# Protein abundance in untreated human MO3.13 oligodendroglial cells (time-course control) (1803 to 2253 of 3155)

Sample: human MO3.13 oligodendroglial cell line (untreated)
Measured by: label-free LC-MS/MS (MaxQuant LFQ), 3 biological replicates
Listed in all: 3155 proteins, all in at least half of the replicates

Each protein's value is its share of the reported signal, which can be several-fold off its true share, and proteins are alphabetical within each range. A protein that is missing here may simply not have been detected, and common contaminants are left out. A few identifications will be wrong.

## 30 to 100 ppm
ABCD3 ATP-binding cassette sub-family D member 3
ABRACL Costars family protein ABRACL
ACOX1 Peroxisomal acyl-coenzyme A oxidase 1
ACSL4 Long-chain-fatty-acid--CoA ligase 4
ACTR10 Actin-related protein 10
ADISSP Adipose-secreted signaling protein
ADNP Activity-dependent neuroprotector homeobox protein
ADPRS ADP-ribosylhydrolase ARH3
AGAP1/AGAP11/AGAP5 Arf-GAP with GTPase, ANK repeat and PH domain-containing protein 1
AGL Glycogen debranching enzyme
AK5 Adenylate kinase isoenzyme 5
AKAP8L A-kinase anchor protein 8-like
ALG8 Dolichyl pyrophosphate Glc1Man9GlcNAc2 alpha-1,3-glucosyltransferase
ANAPC7 Anaphase-promoting complex subunit 7
ANKHD1 Ankyrin repeat and KH domain-containing protein 1
ANP32E Acidic leucine-rich nuclear phosphoprotein 32 family member E
ANTXR1 Anthrax toxin receptor 1
AP2S1 AP-2 complex subunit sigma
APOBEC3B DNA dC->dU-editing enzyme APOBEC-3B
ARFGAP2 ADP-ribosylation factor GTPase-activating protein 2
ARFIP1 Arfaptin-1
ARID1A AT-rich interactive domain-containing protein 1A
ASCC3 Activating signal cointegrator 1 complex subunit 3
ASF1B Histone chaperone ASF1B
ATAD1 Outer mitochondrial transmembrane helix translocase
ATAD3B ATPase family AAA domain-containing protein 3B
ATG4B Cysteine protease ATG4B
ATPAF1 ATP synthase mitochondrial F1 complex assembly factor 1
BABAM1 BRISC and BRCA1-A complex member 1
BABAM2 BRISC and BRCA1-A complex member 2
BAIAP2 BAR/IMD domain-containing adapter protein 2
BANF1 Barrier-to-autointegration factor
BICD2 Protein bicaudal D homolog 2
BIRC6 Dual E2 ubiquitin-conjugating enzyme/E3 ubiquitin-protein ligase BIRC6
BUD31 Protein BUD31 homolog
CAT Catalase
CCND3 G1/S-specific cyclin-D3
CDC34 Ubiquitin-conjugating enzyme E2 R1
CDC40 Pre-mRNA-processing factor 17
CDH15 Cadherin-15
CERS2 Ceramide synthase 2
CIAO1 Probable cytosolic iron-sulfur protein assembly protein CIAO1
CIRBP Cold-inducible RNA-binding protein
CLASP2 CLIP-associating protein 2
CLPTM1 Putative lipid scramblase CLPTM1
CMTR1 Cap-specific mRNA (nucleoside-2'-O-)-methyltransferase 1
CNOT9 CCR4-NOT transcription complex subunit 9
COA7 Cytochrome c oxidase assembly factor 7
COG4 Conserved oligomeric Golgi complex subunit 4
COL12A1 Collagen alpha-1(XII) chain
COL2A1 Collagen alpha-1(II) chain
COL5A2 Collagen alpha-2(V) chain
COL6A1 Collagen alpha-1(VI) chain
COMMD9 COMM domain-containing protein 9
COPS7B COP9 signalosome complex subunit 7b
COX7A2 Cytochrome c oxidase subunit 7A2, mitochondrial
CRNKL1 Crooked neck-like protein 1
CSNK1D/CSNK1E Casein kinase I isoform delta
CTSA Lysosomal protective protein
CUL1 Cullin-1
DCP1A mRNA-decapping enzyme 1A
DCTD Deoxycytidylate deaminase
DDAH2 Putative hydrolase DDAH2
DDX41 Probable ATP-dependent RNA helicase DDX41
DDX50 ATP-dependent RNA helicase DDX50
DEK Protein DEK
DENR Density-regulated protein
DHX16 Pre-mRNA-splicing factor ATP-dependent RNA helicase DHX16
DHX37 Probable ATP-dependent RNA helicase DHX37
DIDO1 Death-inducer obliterator 1
DIMT1 Dimethyladenosine transferase
DLGAP5 Disks large-associated protein 5
DNAJC3 DnaJ homolog subfamily C member 3
DNPEP Aspartyl aminopeptidase
DOK1 Docking protein 1
DPH5 Diphthine methyl ester synthase
DUSP12 Dual specificity protein phosphatase 12
DYNC1LI2 Cytoplasmic dynein 1 light intermediate chain 2
ECHDC1 Ethylmalonyl-CoA decarboxylase
EP300 Histone acetyltransferase p300
EPN1 Epsin-1
EPS15L1 Epidermal growth factor receptor substrate 15-like 1
ERAL1 GTPase Era, mitochondrial
ESYT2 Extended synaptotagmin-2
EXOSC6 Exosome complex component MTR3
FAH Fumarylacetoacetase
FAHD1 Oxaloacetate tautomerase FAHD1, mitochondrial
FAHD2A/FAHD2B Oxaloacetate tautomerase FAHD2A, mitochondrial
FOXK1 Forkhead box protein K1
GALE UDP-glucose 4-epimerase
GALK1 Galactokinase
GALM Galactose mutarotase
GATD3 Glutamine amidotransferase-like class 1 domain-containing protein 3, mitochondrial
GBA1 Lysosomal acid glucosylceramidase
GCDH Glutaryl-CoA dehydrogenase, mitochondrial
GET4 Golgi to ER traffic protein 4 homolog
GGCX Vitamin K-dependent gamma-carboxylase
GLYR1 Cytokine-like nuclear factor N-PAC
GNS N-acetylglucosamine-6-sulfatase
GPX1 Glutathione peroxidase 1
GPX8 Probable glutathione peroxidase 8
GRSF1 G-rich sequence factor 1
GSTM2 Glutathione S-transferase Mu 2
GTF2B Transcription initiation factor IIB
GTF3C3 General transcription factor 3C polypeptide 3
GTF3C5 General transcription factor 3C polypeptide 5
GYS1 Glycogen [starch] synthase, muscle
HCCS Holocytochrome c-type synthase
HEATR3 HEAT repeat-containing protein 3
HGH1 Protein HGH1 homolog
HTRA2 Serine protease HTRA2, mitochondrial
IKBIP Inhibitor of nuclear factor kappa-B kinase-interacting protein
IMP4 U3 small nucleolar ribonucleoprotein protein IMP4
IMPA1 Inositol monophosphatase 1
INTS3 Integrator complex subunit 3
INTS9 Integrator complex subunit 9
ITCH E3 ubiquitin-protein ligase Itchy homolog
ITGA4 Integrin alpha-4
JAM3 Junctional adhesion molecule C
KDM2A Lysine-specific demethylase 2A
KRR1 KRR1 small subunit processome component homolog
LARP4 La-related protein 4
LARP7 La-related protein 7
LEMD2 LEM domain-containing protein 2
LETM1 Mitochondrial proton/calcium exchanger protein
LGALS3BP Galectin-3-binding protein
LMO7 LIM domain only protein 7
LRP1 Prolow-density lipoprotein receptor-related protein 1
LRRFIP1 Leucine-rich repeat flightless-interacting protein 1
LSM1 U6 snRNA-associated Sm-like protein LSm1
LSM12 Protein LSM12
LSM2 U6 snRNA-associated Sm-like protein LSm2
LUC7L2/FMC1 Putative RNA-binding protein Luc7-like 2
LZIC Protein LZIC
MAGT1 Dolichyl-diphosphooligosaccharide--protein glycosyltransferase subunit MAGT1
MAP2K2 Dual specificity mitogen-activated protein kinase kinase 2
MAP4K4 Mitogen-activated protein kinase kinase kinase kinase 4
MAP4K5 Mitogen-activated protein kinase kinase kinase kinase 5
MAPK14 Mitogen-activated protein kinase 14
MAPK9 Mitogen-activated protein kinase 9
MEPCE 7SK snRNA methylphosphate capping enzyme
METTL1 tRNA (guanine-N(7)-)-methyltransferase
METTL13 eEF1A lysine and N-terminal methyltransferase
MFN2 Mitofusin-2
MIX23 Protein MIX23
MLH1 DNA mismatch repair protein Mlh1
MORF4L2 Mortality factor 4-like protein 2
MOV10 Helicase MOV-10
MRC2 C-type mannose receptor 2
MRI1 Methylthioribose-1-phosphate isomerase
MRPL21 Large ribosomal subunit protein bL21m
MRPL28 Large ribosomal subunit protein bL28m
MRPL39 Large ribosomal subunit protein mL39
MRPL46 Large ribosomal subunit protein mL46
MRPS17 Small ribosomal subunit protein uS17m
MRPS27 Small ribosomal subunit protein mS27
MRPS30 Large ribosomal subunit protein mL65
MSI2 RNA-binding protein Musashi homolog 2
MTA3 Metastasis-associated protein MTA3
MYADM Myeloid-associated differentiation marker
MYH14 Myosin-14
NDUFA10 NADH dehydrogenase [ubiquinone] 1 alpha subcomplex subunit 10, mitochondrial
NDUFA6 NADH dehydrogenase [ubiquinone] 1 alpha subcomplex subunit 6
NDUFB9 NADH dehydrogenase [ubiquinone] 1 beta subcomplex subunit 9
NDUFS8 NADH dehydrogenase [ubiquinone] iron-sulfur protein 8, mitochondrial
NEK7 Serine/threonine-protein kinase Nek7
NHERF1 Na(+)/H(+) exchange regulatory cofactor NHE-RF1
NIT2 Omega-amidase NIT2
NOC2L Nucleolar complex protein 2 homolog
NRCAM Neuronal cell adhesion molecule
NT5C3A Cytosolic 5'-nucleotidase 3A
NT5DC2 5'-nucleotidase domain-containing protein 2
NT5E 5'-nucleotidase
NUDT1 Oxidized purine nucleoside triphosphate hydrolase
NUDT9 ADP-ribose pyrophosphatase, mitochondrial
NUP35 Nucleoporin NUP35
NUP43 Nucleoporin Nup43
OGA Protein O-GlcNAcase
OLFML3 Olfactomedin-like protein 3
OSBPL11 Oxysterol-binding protein-related protein 11
OSBPL9 Oxysterol-binding protein-related protein 9
OXCT1 Succinyl-CoA:3-ketoacid coenzyme A transferase 1, mitochondrial
P4HA2 Prolyl 4-hydroxylase subunit alpha-2
PALM2AKAP2 PALM2-AKAP2 fusion protein
PALMD Palmdelphin
PALS2 Protein PALS2
PAPOLA Poly(A) polymerase alpha
PBRM1 Protein polybromo-1
PCK2 Phosphoenolpyruvate carboxykinase [GTP], mitochondrial
PCM1 Pericentriolar material 1 protein
PDCD10 Programmed cell death protein 10
PDPR Pyruvate dehydrogenase phosphatase regulatory subunit, mitochondrial
PGM3 Phosphoacetylglucosamine mutase
PHIP PH-interacting protein
PIGT GPI-anchor transamidase component PIGT
PIH1D1 PIH1 domain-containing protein 1
PITHD1 PITH domain-containing protein 1
PITPNA Phosphatidylinositol transfer protein alpha isoform
PKN1 Serine/threonine-protein kinase N1
PLK1 Serine/threonine-protein kinase PLK1
PLXNB2 Plexin-B2
PNO1 RNA-binding protein PNO1
POGZ Pogo transposable element with ZNF domain
POLA1 DNA polymerase alpha catalytic subunit
POLR2E DNA-directed RNA polymerases I, II, and III subunit RPABC1
POMK Protein O-mannose kinase
PON2 Serum paraoxonase/arylesterase 2
PPIF Peptidyl-prolyl cis-trans isomerase F, mitochondrial
PPM1B Protein phosphatase 1B
PPP2R5C Serine/threonine-protein phosphatase 2A 56 kDa regulatory subunit gamma isoform
PPP4C Serine/threonine-protein phosphatase 4 catalytic subunit
PPP4R1 Serine/threonine-protein phosphatase 4 regulatory subunit 1
PPP6C Serine/threonine-protein phosphatase 6 catalytic subunit
PRAME Melanoma antigen preferentially expressed in tumors
PRKCI Protein kinase C iota type
PSIP1 PC4 and SFRS1-interacting protein
PTPA Serine/threonine-protein phosphatase 2A activator
PTPN2 Tyrosine-protein phosphatase non-receptor type 2
PURB Transcriptional regulator protein Pur-beta
PUS1 Pseudouridylate synthase 1 homolog
PYGM Glycogen phosphorylase, muscle form
QTRT1 Queuine tRNA-ribosyltransferase catalytic subunit 1
RAB13 Ras-related protein Rab-13
RAB35 Ras-related protein Rab-35
RBM42 RNA-binding protein 42
RCN2 Reticulocalbin-2
RELA Transcription factor p65
REXO2 Oligoribonuclease, mitochondrial
RHOG Rho-related GTP-binding protein RhoG
RHOT2 Mitochondrial Rho GTPase 2
RNASEH2A Ribonuclease H2 subunit A
RNASEH2C Ribonuclease H2 subunit C
RNGTT mRNA-capping enzyme
RNMT mRNA cap guanine-N(7) methyltransferase
ROCK2 Rho-associated protein kinase 2
RPF1 Ribosome production factor 1
RPL28 Large ribosomal subunit protein eL28
RPL35A Large ribosomal subunit protein eL33
RPS19 Small ribosomal subunit protein eS19
RTCA RNA 3'-terminal phosphate cyclase
SACM1L Phosphatidylinositol-3-phosphatase SAC1
SAMHD1 Deoxynucleoside triphosphate triphosphohydrolase SAMHD1
SAR1B Small COPII coat GTPase SAR1B
SCAF8 SR-related and CTD-associated factor 8
SCAMP3 Secretory carrier-associated membrane protein 3
SCLY Selenocysteine lyase
SDAD1 Protein SDA1 homolog
SDHC Succinate dehydrogenase cytochrome b560 subunit, mitochondrial
SEC23B Protein transport protein Sec23B
SERPINI1 Neuroserpin
SETD3 Actin-histidine N-methyltransferase
SF3B5 Splicing factor 3B subunit 5
SH3KBP1 SH3 domain-containing kinase-binding protein 1
SIN3A Paired amphipathic helix protein Sin3a
SLC25A1 Tricarboxylate transport protein, mitochondrial
SLC25A10 Mitochondrial dicarboxylate carrier
SLC25A4 ADP/ATP translocase 1
SLC29A1 Equilibrative nucleoside transporter 1
SLC4A1AP Kanadaptin
SLC7A1 High affinity cationic amino acid transporter 1
SLFN5 Schlafen family member 5
SMAP1 Stromal membrane-associated protein 1
SMARCB1 SWI/SNF-related matrix-associated actin-dependent regulator of chromatin subfamily B member 1
SMARCD1 SWI/SNF-related matrix-associated actin-dependent regulator of chromatin subfamily D member 1
SMN1 Survival motor neuron protein
SMYD3 Histone-lysine N-methyltransferase SMYD3
SMYD5 Protein-lysine N-trimethyltransferase SMYD5
SNRPD2 Small nuclear ribonucleoprotein Sm D2
SNX3 Sorting nexin-3
SNX5 Sorting nexin-5
SOAT1 Sterol O-acyltransferase 1
SPRY4 Protein sprouty homolog 4
SRBD1 S1 RNA-binding domain-containing protein 1
SRSF3 Serine/arginine-rich splicing factor 3
SRSF9 Serine/arginine-rich splicing factor 9
SSU72 RNA polymerase II subunit A C-terminal domain phosphatase SSU72
STK10 Serine/threonine-protein kinase 10
STK4 Serine/threonine-protein kinase 4
STXBP3 Syntaxin-binding protein 3
SUCLG2 Succinate--CoA ligase [GDP-forming] subunit beta, mitochondrial
TACO1 Translational activator of cytochrome c oxidase 1
TAX1BP3 Tax1-binding protein 3
TBC1D9B TBC1 domain family member 9B
TBCE Tubulin-specific chaperone E
TBRG4 FAST kinase domain-containing protein 4
TERF2IP Telomeric repeat-binding factor 2-interacting protein 1
TFB1M Dimethyladenosine transferase 1, mitochondrial
TIGAR Fructose-2,6-bisphosphatase TIGAR
TIMELESS Protein timeless homolog
TJP1 Tight junction protein 1
TLE3 Transducin-like enhancer protein 3
TMED5 Transmembrane emp24 domain-containing protein 5
TMEM214 Transmembrane protein 214
TMOD3 Tropomodulin-3
TMX2 Thioredoxin-related transmembrane protein 2
TMX3 Protein disulfide-isomerase TMX3
TOLLIP Toll-interacting protein
TRMT61A tRNA (adenine(58)-N(1))-methyltransferase catalytic subunit TRMT61A
TSEN34 tRNA-splicing endonuclease subunit Sen34
TXN2 Thioredoxin, mitochondrial
UAP1 UDP-N-acetylhexosamine pyrophosphorylase
UBA5 Ubiquitin-like modifier-activating enzyme 5
UBE2G2 Ubiquitin-conjugating enzyme E2 G2
UBE2S Ubiquitin-conjugating enzyme E2 S
UBE2T Ubiquitin-conjugating enzyme E2 T
UBE4A Ubiquitin conjugation factor E4 A
UBFD1 Ubiquitin domain-containing protein UBFD1
UBQLN2 Ubiquilin-2
UNC45A Protein unc-45 homolog A
URB2 Unhealthy ribosome biogenesis protein 2 homolog
VKORC1 Vitamin K epoxide reductase complex subunit 1
VPS33A Vacuolar protein sorting-associated protein 33A
VPS45 Vacuolar protein sorting-associated protein 45
WASHC5 WASH complex subunit 5
WDHD1 WD repeat and HMG-box DNA-binding protein 1
WDR4 tRNA (guanine-N(7)-)-methyltransferase non-catalytic subunit WDR4
WRAP53 Telomerase Cajal body protein 1
YBX1 Y-box-binding protein 1
ZC3H14 Zinc finger CCCH domain-containing protein 14
ZCCHC3 Zinc finger CCHC domain-containing protein 3
ZFPL1 Zinc finger protein-like 1
ZNF638 Zinc finger protein 638
ZPR1 Zinc finger protein ZPR1

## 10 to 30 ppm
APPL1 DCC-interacting protein 13-alpha
ARHGAP17 Rho GTPase-activating protein 17
ARRB1 Beta-arrestin-1
ATG3 Ubiquitin-like-conjugating enzyme ATG3
ATP6V0A1 V-type proton ATPase 116 kDa subunit a 1
BCS1L Mitochondrial chaperone BCS1
BDH1 D-beta-hydroxybutyrate dehydrogenase, mitochondrial
CD63 CD63 antigen
CDK9 Cyclin-dependent kinase 9
CHP1 Calcineurin B homologous protein 1
CHTF18 Chromosome transmission fidelity protein 18 homolog
CTCF Transcriptional repressor CTCF
DBR1 Lariat debranching enzyme
DCUN1D1 DCN1-like protein 1
DLG1 Disks large homolog 1
DNAJB4 DnaJ homolog subfamily B member 4
DPP3 Dipeptidyl peptidase 3
ECE1 Endothelin-converting enzyme 1
EEA1 Early endosome antigen 1
EGFR Epidermal growth factor receptor
EIF3C/EIF3CL Eukaryotic translation initiation factor 3 subunit C
ERAP1 Endoplasmic reticulum aminopeptidase 1
EXOC7 Exocyst complex component 7
EXOSC1 Exosome complex component CSL4
FAM50A Protein FAM50A
FAM91A1 Protein FAM91A1
FDXR NADPH:adrenodoxin oxidoreductase, mitochondrial
GAPVD1 GTPase-activating protein and VPS9 domain-containing protein 1
GATD1 Glutamine amidotransferase-like class 1 domain-containing protein 1
GINS3 DNA replication complex GINS protein PSF3
GLRX5 Glutaredoxin-related protein 5, mitochondrial
GNAI3 Guanine nucleotide-binding protein G(i) subunit alpha-3
GNL3L Guanine nucleotide-binding protein-like 3-like protein
GNPNAT1 Glucosamine 6-phosphate N-acetyltransferase
GOLGA2 Golgin subfamily A member 2
GOLIM4 Golgi integral membrane protein 4
GPAA1 GPI-anchor transamidase component GPAA1
GPKOW G-patch domain and KOW motifs-containing protein
GPN1 GPN-loop GTPase 1
GSDME Gasdermin-E
HDAC7 Histone deacetylase 7
HDDC2 5'-deoxynucleotidase HDDC2
HEBP2 Heme-binding protein 2
HERC2 E3 ubiquitin-protein ligase HERC2
HIBADH 3-hydroxyisobutyrate dehydrogenase, mitochondrial
HMBS Porphobilinogen deaminase
IPO11 Importin-11
IST1 IST1 homolog
LANCL1 Glutathione S-transferase LANCL1
LDB1 LIM domain-binding protein 1
LYAR Cell growth-regulating nucleolar protein
MAP1S Microtubule-associated protein 1S
MAP2K4 Dual specificity mitogen-activated protein kinase kinase 4
MESD LRP chaperone MESD
MGME1 Mitochondrial genome maintenance exonuclease 1
MICAL1 [F-actin]-monooxygenase MICAL1
MMGT1 ER membrane protein complex subunit 5
MPI Mannose-6-phosphate isomerase
MRPL48 Large ribosomal subunit protein mL48
MRPS7 Small ribosomal subunit protein uS7m
MTOR Serine/threonine-protein kinase mTOR
MTX1 Metaxin-1
MYO1C Unconventional myosin-Ic
NCBP2 Nuclear cap-binding protein subunit 2
NDUFA8 NADH dehydrogenase [ubiquinone] 1 alpha subcomplex subunit 8
NDUFV2 NADH dehydrogenase [ubiquinone] flavoprotein 2, mitochondrial
NIPSNAP3A Protein NipSnap homolog 3A
NUDCD3 NudC domain-containing protein 3
NUDT15 Nucleotide triphosphate diphosphatase NUDT15
ORC3 Origin recognition complex subunit 3
PCYT1A/PCYT1B Choline-phosphate cytidylyltransferase A
PHC2 Polyhomeotic-like protein 2
PHF5A PHD finger-like domain-containing protein 5A
PHPT1 14 kDa phosphohistidine phosphatase
PIGS GPI-anchor transamidase component PIGS
PIP4K2B Phosphatidylinositol 5-phosphate 4-kinase type-2 beta
PKN2 Serine/threonine-protein kinase N2
PLAA Phospholipase A-2-activating protein
PLBD1 Phospholipase B-like 1
POLDIP3 Polymerase delta-interacting protein 3
POLR2C DNA-directed RNA polymerase II subunit RPB3
POLR2L DNA-directed RNA polymerases I, II, and III subunit RPABC5
PPP1CC Serine/threonine-protein phosphatase PP1-gamma catalytic subunit
PRPSAP1 Phosphoribosyl pyrophosphate synthase-associated protein 1
PXDN Peroxidasin homolog
PYCR3 Pyrroline-5-carboxylate reductase 3
QTRT2 Queuine tRNA-ribosyltransferase accessory subunit 2
RABGGTB Geranylgeranyl transferase type-2 subunit beta
RAD50 DNA repair protein RAD50
RAI14 Ankycorbin
RASIP1 Ras-interacting protein 1
RBM19 Probable RNA-binding protein 19
RCOR1/RCOR3 REST corepressor 1
RNF20 E3 ubiquitin-protein ligase BRE1A
RNF40 E3 ubiquitin-protein ligase BRE1B
RPLP2 Large ribosomal subunit protein P2
RPS26/RPS26P11 Small ribosomal subunit protein eS26
RRAGC/RRAGD Ras-related GTP-binding protein C
RRS1 Ribosome biogenesis regulatory protein homolog
SARNP SAP domain-containing ribonucleoprotein
SCAMP2 Secretory carrier-associated membrane protein 2
SCYL1 N-terminal kinase-like protein
SCYL2 SCY1-like protein 2
SORT1 Sortilin
SPR Sepiapterin reductase
SPTLC1 Serine palmitoyltransferase 1
STAM Signal transducing adapter molecule 1
SUPT6H Transcription elongation factor SPT6
TCF25 Ribosome quality control complex subunit TCF25
THAP11 THAP domain-containing protein 11
THOC5 THO complex subunit 5
TMED4 Transmembrane emp24 domain-containing protein 4
TMEM245 Transmembrane protein 245
TMEM97 Sigma intracellular receptor 2
TOM1 Target of Myb1 membrane trafficking protein
TP53I3 Quinone oxidoreductase PIG3
TRMT1L tRNA (guanine(27)-N(2))-dimethyltransferase
TRNT1 CCA tRNA nucleotidyltransferase 1, mitochondrial
TSG101 Tumor susceptibility gene 101 protein
TUBGCP2 Gamma-tubulin complex component 2
UBQLN4 Ubiquilin-4
UBR7 Putative E3 ubiquitin-protein ligase UBR7
VKORC1L1 Vitamin K epoxide reductase complex subunit 1-like protein 1
VPS25 Vacuolar protein-sorting-associated protein 25
WDR6 tRNA (34-2'-O)-methyltransferase regulator WDR6
WDR75 WD repeat-containing protein 75
XAB2 Pre-mRNA-splicing factor SYF1
YLPM1 YLP motif-containing protein 1